# SAOUHSC_00806 (Uncharacterized protein), Staphylococcus aureus

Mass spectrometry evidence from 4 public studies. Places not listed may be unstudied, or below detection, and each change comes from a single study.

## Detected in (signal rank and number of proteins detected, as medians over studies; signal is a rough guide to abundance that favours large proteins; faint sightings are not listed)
• cultured cells	no. 960 of 1600 (3 studies, 670 to 980)

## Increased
• Staphylococcus aureus USA300 JE2 strains grown in Mueller-Hinton broth; monensin-resistant mutant 1 vs susceptible parent strain: 1.6x (n=2)

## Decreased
• Staphylococcus aureus USA300 JE2 strains grown in Mueller-Hinton broth; monensin-resistant mutant 2 vs susceptible parent strain: 1.5x (n=2)
• Staphylococcus aureus USA300 JE2 strains grown in Mueller-Hinton broth; monensin-resistant mutant 3 vs susceptible parent strain: 1.9x (n=2)
• Staphylococcus aureus USA300 JE2 strains grown in Mueller-Hinton broth; monensin-resistant mutant 4 vs susceptible parent strain: 1.8x (n=2)
• Staphylococcus aureus NCTC 8325 cultures in exponential growth phase; 3.13 µM I16 vs DMSO, exponential phase: 2x (n=3)
• Staphylococcus aureus NCTC 8325 cultures in stationary growth phase; 3.13 µM I16 vs DMSO, stationary phase: 1.8x (n=3)